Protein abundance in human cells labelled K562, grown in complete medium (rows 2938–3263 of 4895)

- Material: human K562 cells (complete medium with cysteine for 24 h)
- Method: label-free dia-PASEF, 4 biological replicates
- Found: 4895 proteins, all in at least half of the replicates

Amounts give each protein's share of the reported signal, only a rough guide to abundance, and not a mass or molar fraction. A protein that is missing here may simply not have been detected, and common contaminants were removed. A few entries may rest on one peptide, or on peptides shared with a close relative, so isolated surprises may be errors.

rank	symbol	protein_id	name	abundance (ppm)	found_in
2938	CPSF1	Q10570	Cleavage and polyadenylation specificity factor subunit 1	23	4/4
2939	SLC29A1	Q99808	Equilibrative nucleoside transporter 1	23	4/4
2940	PTPN23	Q9H3S7	Tyrosine-protein phosphatase non-receptor type 23	23	4/4
2941	UBXN4	Q92575	UBX domain-containing protein 4	23	4/4
2942	MPI	P34949	Mannose-6-phosphate isomerase	23	4/4
2943	WDR33	Q9C0J8	pre-mRNA 3' end processing protein WDR33	23	4/4
2944	ATXN7L2	Q5T6C5	Ataxin-7-like protein 2	23	3/4
2945	NOP58	Q9Y2X3	Nucleolar protein 58	23	4/4
2946	DAXX	Q9UER7	Death domain-associated protein 6	23	4/4
2947	TOMM70	O94826	Mitochondrial import receptor subunit TOM70	23	4/4
2948	PTK2B	Q14289	Protein-tyrosine kinase 2-beta	23	4/4
2949	YES1	P07947	Tyrosine-protein kinase Yes	23	4/4
2950	CORO7	P57737	Coronin-7	23	4/4
2951	DRG1	Q9Y295	Developmentally-regulated GTP-binding protein 1	23	4/4
2952	UCK2	Q9BZX2	Uridine-cytidine kinase 2	23	4/4
2953	ARL6IP1	Q15041	ADP-ribosylation factor-like protein 6-interacting protein 1	23	4/4
2954	ZNF512	Q96ME7	Zinc finger protein 512	23	4/4
2955	NRAS	P01111	GTPase NRas	23	4/4
2956	UMPS	P11172	Uridine 5'-monophosphate synthase	23	4/4
2957	ELOA	Q14241	Elongin-A	23	4/4
2958	FNTA	P49354	Protein farnesyltransferase/geranylgeranyltransferase type-1 subunit alpha	23	4/4
2959	RSBN1L	Q6PCB5	Lysine-specific demethylase RSBN1L	23	4/4
2960	CCNB2	O95067	G2/mitotic-specific cyclin-B2	23	4/4
2961	RBM34	P42696	RNA-binding protein 34	23	4/4
2962	KIF22	Q14807	Kinesin-like protein KIF22	23	4/4
2963	AP2A2	O94973	AP-2 complex subunit alpha-2	23	4/4
2964	UFL1	O94874	E3 UFM1-protein ligase 1	23	4/4
2965	M6PR	P20645	Cation-dependent mannose-6-phosphate receptor	23	4/4
2966	KMT2D	O14686	Histone-lysine N-methyltransferase 2D	23	4/4
2967	PIGBOS1	A0A0B4J2F0	Protein PIGBOS1	23	4/4
2968	RUNX1	Q01196	Runt-related transcription factor 1	23	4/4
2969	HAUS7	Q99871	HAUS augmin-like complex subunit 7	23	4/4
2970	MSI2	Q96DH6	RNA-binding protein Musashi homolog 2	23	4/4
2971	GINS2	Q9Y248	DNA replication complex GINS protein PSF2	23	4/4
2972	WDR43	Q15061	WD repeat-containing protein 43	23	4/4
2973	NAA20	P61599	N-alpha-acetyltransferase 20	23	4/4
2974	EXOSC5	Q9NQT4	Exosome complex component RRP46	23	4/4
2975	CAMK2G	Q13555	Calcium/calmodulin-dependent protein kinase type II subunit gamma	23	4/4
2976	DCTD	P32321	Deoxycytidylate deaminase	23	4/4
2977	CDPF1	Q6NVV7	Cysteine-rich DPF motif domain-containing protein 1	23	4/4
2978	NMD3	Q96D46	60S ribosomal export protein NMD3	23	4/4
2979	PYGB	P11216	Glycogen phosphorylase, brain form	23	4/4
2980	RAP1GDS1	P52306	Rap1 GTPase-GDP dissociation stimulator 1	23	4/4
2981	MAPK14	Q16539	Mitogen-activated protein kinase 14	23	4/4
2982	PARD6B	Q9BYG5	Partitioning defective 6 homolog beta	23	4/4
2983	MED26	O95402	Mediator of RNA polymerase II transcription subunit 26	22	4/4
2984	PLCB3	Q01970	1-phosphatidylinositol 4,5-bisphosphate phosphodiesterase beta-3	22	4/4
2985	ARID3B	Q8IVW6	AT-rich interactive domain-containing protein 3B	22	4/4
2986	WAC	Q9BTA9	WW domain-containing adapter protein with coiled-coil	22	4/4
2987	GFER	P55789	FAD-linked sulfhydryl oxidase ALR	22	4/4
2988	ALG13	Q9NP73	UDP-N-acetylglucosamine transferase subunit ALG13	22	4/4
2989	TM9SF2	Q99805	Transmembrane 9 superfamily member 2	22	4/4
2990	AIFM1	O95831	Apoptosis-inducing factor 1, mitochondrial	22	4/4
2991	NOB1	Q9ULX3	RNA-binding protein NOB1	22	4/4
2992	ANKRD49	Q8WVL7	Ankyrin repeat domain-containing protein 49	22	4/4
2993	SRPRA	P08240	Signal recognition particle receptor subunit alpha	22	4/4
2994	BAD	Q92934	Bcl2-associated agonist of cell death	22	4/4
2995	NUP37	Q8NFH4	Nucleoporin Nup37	22	4/4
2996	ARL15	Q9NXU5	ADP-ribosylation factor-like protein 15	22	4/4
2997	ECI2	O75521	Enoyl-CoA delta isomerase 2	22	4/4
2998	COMMD6	Q7Z4G1	COMM domain-containing protein 6	22	4/4
2999	PLEKHO2	Q8TD55	Pleckstrin homology domain-containing family O member 2	22	4/4
3000	EIF4G3	O43432	Eukaryotic translation initiation factor 4 gamma 3	22	4/4
3001	NSDHL	Q15738	Sterol-4-alpha-carboxylate 3-dehydrogenase, decarboxylating	22	4/4
3002	TTC27	Q6P3X3	Tetratricopeptide repeat protein 27	22	4/4
3003	DDX18	Q9NVP1	ATP-dependent RNA helicase DDX18	22	4/4
3004	NTMT1	Q9BV86	N-terminal Xaa-Pro-Lys N-methyltransferase 1	22	4/4
3005	ARIH1	Q9Y4X5	E3 ubiquitin-protein ligase ARIH1	22	4/4
3006	MRM3	Q9HC36	rRNA methyltransferase 3, mitochondrial	22	3/4
3007	SEC61B	P60468	Protein transport protein Sec61 subunit beta	22	4/4
3008	MTRFR	Q9H3J6	Mitochondrial translation release factor in rescue	22	4/4
3009	VPS37A	Q8NEZ2	Vacuolar protein sorting-associated protein 37A	22	4/4
3010	CSNK1D	P48730	Casein kinase I isoform delta	22	3/4
3011	PPP6R2	O75170	Serine/threonine-protein phosphatase 6 regulatory subunit 2	22	4/4
3012	UBE3A	Q05086	Ubiquitin-protein ligase E3A	22	4/4
3013	WIPF1	O43516	WAS/WASL-interacting protein family member 1	22	4/4
3014	GGA1	Q9UJY5	ADP-ribosylation factor-binding protein GGA1	22	4/4
3015	DCTN5	Q9BTE1	Dynactin subunit 5	22	3/4
3016	RAB5A	P20339	Ras-related protein Rab-5A	22	3/4
3017	ZIM3	Q96PE6	Zinc finger imprinted 3	22	4/4
3018	RABGGTB	P53611	Geranylgeranyl transferase type-2 subunit beta	22	4/4
3019	LYSMD1	Q96S90	LysM and putative peptidoglycan-binding domain-containing protein 1	22	4/4
3020	EED	O75530	Polycomb protein EED	22	4/4
3021	PGAM5	Q96HS1	Serine/threonine-protein phosphatase PGAM5, mitochondrial	22	4/4
3022	XPNPEP1	Q9NQW7	Xaa-Pro aminopeptidase 1	22	4/4
3023	MYC	P01106	Myc proto-oncogene protein	22	4/4
3024	PTBP3	O95758	Polypyrimidine tract-binding protein 3	22	4/4
3025	ASPSCR1	Q9BZE9	Tether containing UBX domain for GLUT4	22	4/4
3026	PEF1	Q9UBV8	Peflin	22	4/4
3027	TIMM50	Q3ZCQ8	Mitochondrial import inner membrane translocase subunit TIM50	22	4/4
3028	ERF	P50548	ETS domain-containing transcription factor ERF	22	4/4
3029	NUP160	Q12769	Nuclear pore complex protein Nup160	22	4/4
3030	CTDSPL2	Q05D32	CTD small phosphatase-like protein 2	22	4/4
3031	SYMPK	Q92797	Symplekin	22	4/4
3032	CNN1	P51911	Calponin-1	22	4/4
3033	TRIM24	O15164	Transcription intermediary factor 1-alpha	22	4/4
3034	DHX16	O60231	Pre-mRNA-splicing factor ATP-dependent RNA helicase DHX16	22	4/4
3035	MIER3	Q7Z3K6	Mesoderm induction early response protein 3	22	4/4
3036	NDUFS1	P28331	NADH-ubiquinone oxidoreductase 75 kDa subunit, mitochondrial	22	4/4
3037	DIP2B	Q9P265	Disco-interacting protein 2 homolog B	21	4/4
3038	USE1	Q9NZ43	Vesicle transport protein USE1	21	4/4
3039	SEH1L	Q96EE3	Nucleoporin SEH1	21	4/4
3040	MRPL43	Q8N983	Large ribosomal subunit protein mL43	21	4/4
3041	ADGRE2	Q9UHX3	Adhesion G protein-coupled receptor E2	21	4/4
3042	NECTIN2	Q92692	Nectin-2	21	4/4
3043	RFXAP	O00287	Regulatory factor X-associated protein	21	4/4
3044	UQCRQ	O14949	Cytochrome b-c1 complex subunit 8	21	4/4
3045	ZFAND5	O76080	AN1-type zinc finger protein 5	21	4/4
3046	ATF7IP	Q6VMQ6	Activating transcription factor 7-interacting protein 1	21	4/4
3047	MINPP1	Q9UNW1	Multiple inositol polyphosphate phosphatase 1	21	4/4
3048	CNST	Q6PJW8	Consortin	21	4/4
3049	REEP5	Q00765	Receptor expression-enhancing protein 5	21	4/4
3050	QTRT1	Q9BXR0	Queuine tRNA-ribosyltransferase catalytic subunit 1	21	4/4
3051	LTBP4	Q8N2S1	Latent-transforming growth factor beta-binding protein 4	21	4/4
3052	CEP44	Q9C0F1	Centrosomal protein of 44 kDa	21	4/4
3053	C11orf68	Q9H3H3	UPF0696 protein C11orf68	21	4/4
3054	PHB2	Q99623	Prohibitin-2	21	4/4
3055	POLR2B	P30876	DNA-directed RNA polymerase II subunit RPB2	21	4/4
3056	GLMN	Q92990	Glomulin	21	4/4
3057	CYB5R3	P00387	NADH-cytochrome b5 reductase 3	21	4/4
3058	GSTK1	Q9Y2Q3	Glutathione S-transferase kappa 1	21	4/4
3059	SELENOH	Q8IZQ5	Selenoprotein H	21	4/4
3060	OPTN	Q96CV9	Optineurin	21	4/4
3061	ATF3	P18847	Cyclic AMP-dependent transcription factor ATF-3	21	4/4
3062	STMN3	Q9NZ72	Stathmin-3	21	4/4
3063	ERI1	Q8IV48	3'-5' exoribonuclease 1	21	3/4
3064	AGTRAP	Q6RW13	Type-1 angiotensin II receptor-associated protein	21	4/4
3065	RAP2C	Q9Y3L5	Ras-related protein Rap-2c	21	4/4
3066	CBR1	P16152	Carbonyl reductase [NADPH] 1	21	4/4
3067	BOD1	Q96IK1	Biorientation of chromosomes in cell division protein 1	21	4/4
3068	ELF1	P32519	ETS-related transcription factor Elf-1	21	4/4
3069	XPO4	Q9C0E2	Exportin-4	21	4/4
3070	YIPF3	Q9GZM5	Protein YIPF3	21	4/4
3071	ABL1	P00519	Tyrosine-protein kinase ABL1	21	4/4
3072	GTPBP4	Q9BZE4	GTP-binding protein 4	21	4/4
3073	CAB39L	Q9H9S4	Calcium-binding protein 39-like	21	2/4
3074	ACYP2	P14621	Acylphosphatase-2	21	4/4
3075	SLU7	O95391	Pre-mRNA-splicing factor SLU7	21	4/4
3076	IGFBP4	P22692	Insulin-like growth factor-binding protein 4	21	4/4
3077	CDC16	Q13042	Cell division cycle protein 16 homolog	21	4/4
3078	SETD7	Q8WTS6	Histone-lysine N-methyltransferase SETD7	21	4/4
3079	MRI1	Q9BV20	Methylthioribose-1-phosphate isomerase	21	4/4
3080	OSBPL9	Q96SU4	Oxysterol-binding protein-related protein 9	21	4/4
3081	DOK3	Q7L591	Docking protein 3	21	4/4
3082	ANAPC7	Q9UJX3	Anaphase-promoting complex subunit 7	21	4/4
3083	AP3D1	O14617	AP-3 complex subunit delta-1	21	4/4
3084	AK3	Q9UIJ7	GTP:AMP phosphotransferase AK3, mitochondrial	21	4/4
3085	GEMIN2	O14893	Gem-associated protein 2	21	4/4
3086	CEP350	Q5VT06	Centrosome-associated protein 350	21	4/4
3087	OTULIN	Q96BN8	Ubiquitin thioesterase otulin	21	4/4
3088	ZNF217	O75362	Zinc finger protein 217	21	4/4
3089	LENG8	Q96PV6	Leukocyte receptor cluster member 8	21	4/4
3090	AFF4	Q9UHB7	AF4/FMR2 family member 4	21	4/4
3091	SAGE1	Q9NXZ1	Sarcoma antigen 1	21	4/4
3092	CXXC5	Q7LFL8	CXXC-type zinc finger protein 5	21	4/4
3093	SUPT6H	Q7KZ85	Transcription elongation factor SPT6	21	4/4
3094	GATAD2B	Q8WXI9	Transcriptional repressor p66-beta	21	4/4
3095	ZNF384	Q8TF68	Zinc finger protein 384	21	4/4
3096	MED1	Q15648	Mediator of RNA polymerase II transcription subunit 1	21	4/4
3097	ANKRD40	Q6AI12	Ankyrin repeat domain-containing protein 40	21	4/4
3098	TRAPPC4	Q9Y296	Trafficking protein particle complex subunit 4	21	4/4
3099	FAHD2A	Q96GK7	Oxaloacetate tautomerase FAHD2A, mitochondrial	21	4/4
3100	DAB2	P98082	Disabled homolog 2	21	4/4
3101	MYB	P10242	Transcriptional activator Myb	21	4/4
3102	MACO1	Q8N5G2	Macoilin	21	4/4
3103	CNPY4	Q8N129	Protein canopy homolog 4	20	4/4
3104	DNAAF5	Q86Y56	Dynein axonemal assembly factor 5	20	4/4
3105	MIA2	Q96PC5	Melanoma inhibitory activity protein 2	20	4/4
3106	TRPV2	Q9Y5S1	Transient receptor potential cation channel subfamily V member 2	20	4/4
3107	PBXIP1	Q96AQ6	Pre-B-cell leukemia transcription factor-interacting protein 1	20	3/4
3108	ACAP2	Q15057	Arf-GAP with coiled-coil, ANK repeat and PH domain-containing protein 2	20	4/4
3109	RAB9A	P51151	Ras-related protein Rab-9A	20	4/4
3110	CWF19L2	Q2TBE0	CWF19-like protein 2	20	4/4
3111	SPRED2	Q7Z698	Sprouty-related, EVH1 domain-containing protein 2	20	4/4
3112	CCNK	O75909	Cyclin-K	20	4/4
3113	IMPDH1	P20839	Inosine-5'-monophosphate dehydrogenase 1	20	4/4
3114	RNF40	O75150	E3 ubiquitin-protein ligase BRE1B	20	4/4
3115	SLC19A1	P41440	Reduced folate transporter	20	4/4
3116	USP11	P51784	Ubiquitin carboxyl-terminal hydrolase 11	20	4/4
3117	PDZD11	Q5EBL8	PDZ domain-containing protein 11	20	4/4
3118	UNK	Q9C0B0	RING finger protein unkempt homolog	20	4/4
3119	SMARCA2	P51531	SWI/SNF-related matrix-associated actin-dependent regulator of chromatin subfamily A member 2	20	4/4
3120	SAR1B	Q9Y6B6	Small COPII coat GTPase SAR1B	20	4/4
3121	FOXK1	P85037	Forkhead box protein K1	20	4/4
3122	NAGK	Q9UJ70	N-acetyl-D-glucosamine kinase	20	4/4
3123	CDK5RAP3	Q96JB5	CDK5 regulatory subunit-associated protein 3	20	4/4
3124	EDC3	Q96F86	Enhancer of mRNA-decapping protein 3	20	4/4
3125	SPI1	P17947	Transcription factor PU.1	20	4/4
3126	MEMO1	Q9Y316	Protein MEMO1	20	4/4
3127	ANXA4	P09525	Annexin A4	20	4/4
3128	AMPD3	Q01432	AMP deaminase 3	20	3/4
3129	SLX9	Q9NSI2	Ribosome biogenesis protein SLX9 homolog	20	4/4
3130	GFM1	Q96RP9	Elongation factor G, mitochondrial	20	4/4
3131	SHROOM1	Q2M3G4	Protein Shroom1	20	4/4
3132	KIFC1	Q9BW19	Kinesin-like protein KIFC1	20	4/4
3133	NUDCD3	Q8IVD9	NudC domain-containing protein 3	20	4/4
3134	COPS7B	Q9H9Q2	COP9 signalosome complex subunit 7b	20	4/4
3135	MRPL41	Q8IXM3	Large ribosomal subunit protein mL41	20	4/4
3136	NACA4P	Q9BZK3	Putative nascent polypeptide-associated complex subunit alpha-like protein	20	4/4
3137	GTF2B	Q00403	Transcription initiation factor IIB	20	4/4
3138	CREBBP	Q92793	CREB-binding protein	20	4/4
3139	HOXB9	P17482	Homeobox protein Hox-B9	20	4/4
3140	CDC42BPA	Q5VT25	Serine/threonine-protein kinase MRCK alpha	20	4/4
3141	ADD3	Q9UEY8	Gamma-adducin	20	4/4
3142	MED8	Q96G25	Mediator of RNA polymerase II transcription subunit 8	20	4/4
3143	PROS1	P07225	Vitamin K-dependent protein S	20	4/4
3144	MAP3K4	Q9Y6R4	Mitogen-activated protein kinase kinase kinase 4	20	4/4
3145	TRMT1L	Q7Z2T5	tRNA (guanine(27)-N(2))-dimethyltransferase	20	4/4
3146	KPNA3	O00505	Importin subunit alpha-4	20	4/4
3147	FHL2	Q14192	Four and a half LIM domains protein 2	20	4/4
3148	NBEAL2	Q6ZNJ1	Neurobeachin-like protein 2	20	4/4
3149	RRAGC	Q9HB90	Ras-related GTP-binding protein C	20	4/4
3150	TNFRSF8	P28908	Tumor necrosis factor receptor superfamily member 8	20	4/4
3151	PLOD1	Q02809	Procollagen-lysine,2-oxoglutarate 5-dioxygenase 1	20	4/4
3152	ARID4B	Q4LE39	AT-rich interactive domain-containing protein 4B	20	4/4
3153	TTC9C	Q8N5M4	Tetratricopeptide repeat protein 9C	20	4/4
3154	COASY	Q13057	Bifunctional coenzyme A synthase	20	4/4
3155	TUBB3	Q13509	Tubulin beta-3 chain	20	2/4
3156	BACH1	O14867	Transcription regulator protein BACH1	20	4/4
3157	XIAP	P98170	E3 ubiquitin-protein ligase XIAP	20	4/4
3158	ZNF668	Q96K58	Zinc finger protein 668	20	4/4
3159	COMMD8	Q9NX08	COMM domain-containing protein 8	20	4/4
3160	TSR1	Q2NL82	Pre-rRNA-processing protein TSR1 homolog	20	4/4
3161	CRTAP	O75718	Cartilage-associated protein	20	4/4
3162	GNAS	Q5JWF2	Guanine nucleotide-binding protein G(s) subunit alpha isoforms XLas	20	4/4
3163	VAMP2	P63027	Vesicle-associated membrane protein 2	20	4/4
3164	NDUFAF4	Q9P032	NADH dehydrogenase [ubiquinone] 1 alpha subcomplex assembly factor 4	19	4/4
3165	CENPX	A8MT69	Centromere protein X	19	4/4
3166	GAB2	Q9UQC2	GRB2-associated-binding protein 2	19	4/4
3167	CNOT9	Q92600	CCR4-NOT transcription complex subunit 9	19	4/4
3168	KYAT3	Q6YP21	Kynurenine--oxoglutarate transaminase 3	19	4/4
3169	RBMXL1	Q96E39	RNA binding motif protein, X-linked-like-1	19	4/4
3170	CPD	O75976	Carboxypeptidase D	19	4/4
3171	RAI1	Q7Z5J4	Retinoic acid-induced protein 1	19	4/4
3172	ZW10	O43264	Centromere/kinetochore protein zw10 homolog	19	4/4
3173	DNAJC21	Q5F1R6	DnaJ homolog subfamily C member 21	19	4/4
3174	REEP4	Q9H6H4	Receptor expression-enhancing protein 4	19	3/4
3175	ARIH2	O95376	E3 ubiquitin-protein ligase ARIH2	19	4/4
3176	TNIK	Q9UKE5	TRAF2 and NCK-interacting protein kinase	19	4/4
3177	EPPK1	P58107	Epiplakin	19	4/4
3178	SAP30	O75446	Histone deacetylase complex subunit SAP30	19	4/4
3179	CALCOCO2	Q13137	Calcium-binding and coiled-coil domain-containing protein 2	19	4/4
3180	PPFIA1	Q13136	Liprin-alpha-1	19	4/4
3181	RBM12B	Q8IXT5	RNA-binding protein 12B	19	4/4
3182	RREB1	Q92766	Ras-responsive element-binding protein 1	19	4/4
3183	EEF2K	O00418	Eukaryotic elongation factor 2 kinase	19	4/4
3184	CA1	P00915	Carbonic anhydrase 1	19	4/4
3185	MAN1A1	P33908	Mannosyl-oligosaccharide 1,2-alpha-mannosidase IA	19	4/4
3186	WIPF3	A6NGB9	WAS/WASL-interacting protein family member 3	19	4/4
3187	UTP3	Q9NQZ2	Something about silencing protein 10	19	4/4
3188	AAK1	Q2M2I8	AP2-associated protein kinase 1	19	4/4
3189	HMBOX1	Q6NT76	Homeobox-containing protein 1	19	4/4
3190	TPRKB	Q9Y3C4	EKC/KEOPS complex subunit TPRKB	19	4/4
3191	ILKAP	Q9H0C8	Integrin-linked kinase-associated serine/threonine phosphatase 2C	19	4/4
3192	MID1IP1	Q9NPA3	Mid1-interacting protein 1	19	4/4
3193	RRP12	Q5JTH9	RRP12-like protein	19	4/4
3194	SPDL1	Q96EA4	Protein Spindly	19	4/4
3195	TPRN	Q4KMQ1	Taperin	19	4/4
3196	RABGGTA	Q92696	Geranylgeranyl transferase type-2 subunit alpha	19	4/4
3197	TFCP2	Q12800	Alpha-globin transcription factor CP2	19	4/4
3198	MLST8	Q9BVC4	Target of rapamycin complex subunit LST8	19	4/4
3199	CDC73	Q6P1J9	Parafibromin	19	4/4
3200	SPARC	P09486	SPARC	19	4/4
3201	FAM3C	Q92520	Protein FAM3C	19	4/4
3202	CTPS2	Q9NRF8	CTP synthase 2	19	4/4
3203	REPS1	Q96D71	RalBP1-associated Eps domain-containing protein 1	19	4/4
3204	SMARCAD1	Q9H4L7	SWI/SNF-related matrix-associated actin-dependent regulator of chromatin subfamily A containing DEAD/H box 1	19	4/4
3205	RAD51AP1	Q96B01	RAD51-associated protein 1	19	4/4
3206	TJP2	Q9UDY2	Tight junction protein 2	19	4/4
3207	HNRNPLL	Q8WVV9	Heterogeneous nuclear ribonucleoprotein L-like	19	4/4
3208	CIP2A	Q8TCG1	Protein CIP2A	19	4/4
3209	CUL2	Q13617	Cullin-2	19	4/4
3210	MAPKAPK2	P49137	MAP kinase-activated protein kinase 2	19	4/4
3211	ING3	Q9NXR8	Inhibitor of growth protein 3	19	4/4
3212	GOPC	Q9HD26	Golgi-associated PDZ and coiled-coil motif-containing protein	19	4/4
3213	CUX1	P39880	Homeobox protein cut-like 1	19	4/4
3214	RNF146	Q9NTX7	E3 ubiquitin-protein ligase RNF146	19	4/4
3215	ALDH4A1	P30038	Delta-1-pyrroline-5-carboxylate dehydrogenase, mitochondrial	19	3/4
3216	TRMT2A	Q8IZ69	tRNA (uracil-5-)-methyltransferase homolog A	19	4/4
3217	NLN	Q9BYT8	Neurolysin, mitochondrial	19	4/4
3218	ALAD	P13716	Delta-aminolevulinic acid dehydratase	19	4/4
3219	MAGEA9	P43362	Melanoma-associated antigen 9	19	4/4
3220	ABT1	Q9ULW3	Activator of basal transcription 1	19	2/4
3221	NIP7	Q9Y221	60S ribosome subunit biogenesis protein NIP7 homolog	19	4/4
3222	FUNDC2	Q9BWH2	FUN14 domain-containing protein 2	19	4/4
3223	TXNL4A	P83876	Thioredoxin-like protein 4A	19	4/4
3224	NCOR2	Q9Y618	Nuclear receptor corepressor 2	19	4/4
3225	ZNF48	Q96MX3	Zinc finger protein 48	19	4/4
3226	ATL3	Q6DD88	Atlastin-3	19	4/4
3227	THUMPD3	Q9BV44	tRNA (guanine(6)-N(2))-methyltransferase THUMP3	19	4/4
3228	STAMBP	O95630	STAM-binding protein	18	4/4
3229	SUPV3L1	Q8IYB8	ATP-dependent RNA helicase SUPV3L1, mitochondrial	18	4/4
3230	DEF6	Q9H4E7	Differentially expressed in FDCP 6 homolog	18	4/4
3231	SCAMP4	Q969E2	Secretory carrier-associated membrane protein 4	18	4/4
3232	TAGLN3	Q9UI15	Transgelin-3	18	4/4
3233	UBXN10	Q96LJ8	UBX domain-containing protein 10	18	4/4
3234	MKRN1	Q9UHC7	E3 ubiquitin-protein ligase makorin-1	18	4/4
3235	TTC33	Q6PID6	Tetratricopeptide repeat protein 33	18	4/4
3236	ANKRD28	O15084	Serine/threonine-protein phosphatase 6 regulatory ankyrin repeat subunit A	18	4/4
3237	SLC12A4	Q9UP95	Solute carrier family 12 member 4	18	4/4
3238	STXBP4	Q6ZWJ1	Syntaxin-binding protein 4	18	4/4
3239	BCAR1	P56945	Breast cancer anti-estrogen resistance protein 1	18	4/4
3240	FAM114A1	Q8IWE2	Protein NOXP20	18	4/4
3241	RAP2B	P61225	Ras-related protein Rap-2b	18	4/4
3242	UBA3	Q8TBC4	NEDD8-activating enzyme E1 catalytic subunit	18	4/4
3243	ANAPC1	Q9H1A4	Anaphase-promoting complex subunit 1	18	4/4
3244	SEPTIN5	Q99719	Septin-5	18	4/4
3245	TMEM154	Q6P9G4	Transmembrane protein 154	18	4/4
3246	RPS27L	Q71UM5	Ribosomal protein eS27-like	18	4/4
3247	ENPEP	Q07075	Glutamyl aminopeptidase	18	2/4
3248	MTURN	Q8N3F0	Maturin	18	4/4
3249	TROAP	Q12815	Tastin	18	4/4
3250	CBLL1	Q75N03	E3 ubiquitin-protein ligase Hakai	18	4/4
3251	KIF15	Q9NS87	Kinesin-like protein KIF15	18	4/4
3252	YTHDC1	Q96MU7	YTH domain-containing protein 1	18	3/4
3253	MLF2	Q15773	Myeloid leukemia factor 2	18	4/4
3254	HEATR1	Q9H583	HEAT repeat-containing protein 1	18	4/4
3255	MYO18A	Q92614	Unconventional myosin-XVIIIa	18	4/4
3256	DCAF1	Q9Y4B6	DDB1- and CUL4-associated factor 1	18	4/4
3257	MRTFB	Q9ULH7	Myocardin-related transcription factor B	18	4/4
3258	EMG1	Q92979	Ribosomal RNA small subunit methyltransferase NEP1	18	4/4
3259	ZFC3H1	O60293	Zinc finger C3H1 domain-containing protein	18	4/4
3260	CYSTM1	Q9H1C7	Cysteine-rich and transmembrane domain-containing protein 1	18	4/4
3261	PLA2G12A	Q9BZM1	Group XIIA secretory phospholipase A2	18	4/4
3262	FANCI	Q9NVI1	Fanconi anemia group I protein	18	3/4
3263	ANXA6	P08133	Annexin A6	18	4/4